C4B63_17g22, Putative Ras-related protein Rab4, Trypanosoma cruzi

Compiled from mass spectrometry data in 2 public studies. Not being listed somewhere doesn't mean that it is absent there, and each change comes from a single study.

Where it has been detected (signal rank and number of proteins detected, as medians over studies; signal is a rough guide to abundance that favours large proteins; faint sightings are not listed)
- trypomastigotes [rank 50 of 2300 (1 study)]
- cultured cells (Trypanosoma cruzi with Rattus norvegicus) [rank 1400 of 3100 (1 study)]
- cultured cells [rank 1700 of 3200 (1 study)]

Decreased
- cell-derived trypomastigotes vs epimastigotes [Trypanosoma cruzi Sylvio X10 cell culture-derived trypomastigotes from infected H9-C2 cardiomyocyte cultures vs Trypanosoma cruzi Sylvio X10 epimastigotes from axenic culture]: 1.4× (n=4)